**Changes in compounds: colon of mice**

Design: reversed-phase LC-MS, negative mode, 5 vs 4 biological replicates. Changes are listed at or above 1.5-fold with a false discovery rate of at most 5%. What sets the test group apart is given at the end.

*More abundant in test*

| Metabolite | Fold change | Replicates agreeing |
| --- | --- | --- |
| Butyric acid | 64x | 5/5 |
| Valeric acid | 12x | 5/5 |
| 3-Methyldioxyindole | 10x | 5/5 |
| Indole-3-acetic acid | 4.2x | 5/5 |
| Cystathionine | 3.7x | 5/5 |
| Ribose 1-phosphate | 3.6x | 5/5 |
| Dodecanedioic acid | 3.3x | 5/5 |
| Thymine | 2x | 5/5 |

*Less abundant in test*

| Metabolite | Fold change | Replicates agreeing |
| --- | --- | --- |
| ADP-ribose | 8.8x | 5/5 |
| UDP-glucose | 3.6x | 5/5 |
| FA 16:1 | 3.5x | 5/5 |
| Quinolinic acid | 2.8x | 5/5 |
| Myristic acid | 2.4x | 5/5 |
| UMP | 2.3x | 5/5 |

The comparison: 11 Gy irradiation vs not irradiated, both after saline infusion. Mice received saline infusions, the control arm of a transfusional iron-overload model. They were then irradiated with 11 Gy of cesium-137 gamma rays, given as two fractions 3 hours apart, or left unirradiated. Colons were collected four days later, and small molecules were extracted with methanol, acetonitrile and water and measured by liquid chromatography–mass spectrometry in negative ion mode. Doses in this range damage the rapidly dividing intestinal epithelium as well as the bone marrow.

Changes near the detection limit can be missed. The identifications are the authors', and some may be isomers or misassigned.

Several of the compounds higher after irradiation are made mainly by gut bacteria: the short-chain fatty acids butyrate and valerate, and the tryptophan-derived indole-3-acetate and 3-methyldioxyindole. Whole colon can carry luminal contents, so part of this signal may come from the microbiota and the gut lumen rather than from host tissue. Some nucleotide-linked metabolites, such as ADP-ribose, UDP-glucose and UMP, are lower.